== 3,4-Dimethoxycinnamic acid ==

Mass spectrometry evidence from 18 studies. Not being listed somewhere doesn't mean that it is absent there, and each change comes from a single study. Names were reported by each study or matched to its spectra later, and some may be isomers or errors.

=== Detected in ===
• urine (Homo sapiens) | 2 studies
• honey (Apis mellifera) | 1 study
• brewed coffee (Coffea arabica) | 1 study
• mother bulb (Corydalis yanhusuo) | 1 study
• son bulb (Corydalis yanhusuo) | 1 study
• fruit (Eriobotrya japonica) | 1 study
• blood plasma (Homo sapiens) | 1 study
• leaf (Nicotiana benthamiana) | 1 study
• leaf (Oryza sativa) | 1 study
• spent coffee grounds (Paenibacillus alvei) | 1 study
• spent coffee grounds (Paenibacillus peoriae) | 1 study
• spent coffee grounds (Paenibacillus polymyxa) | 1 study
• fruit (Phoenix dactylifera) | 1 study
• leaf (Piper) | 1 study
• plant extract (Piper fimbriulatum) | 1 study
• fruit (Prunus armeniaca) | 1 study
• herbarium specimen (Solanum caavurana) | 1 study
• several tissues (Triticum aestivum) | 1 study
• fruit (Vaccinium corymbosum) | 1 study

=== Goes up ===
• infested gallery phloem vs adjacent uninfested phloem — phloem of white ash (Fraxinus americana) trees infested by emerald ash borer, sampled in a natural forest — 5.2x (n=4)

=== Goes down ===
• maturity period vs expansion period — son bulbs of field-grown Corydalis yanhusuo — 3.3x (n=3)

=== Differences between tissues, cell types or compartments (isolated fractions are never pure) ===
• son bulb vs mother bulb, expansion period — Corydalis yanhusuo — 6x higher (n=3)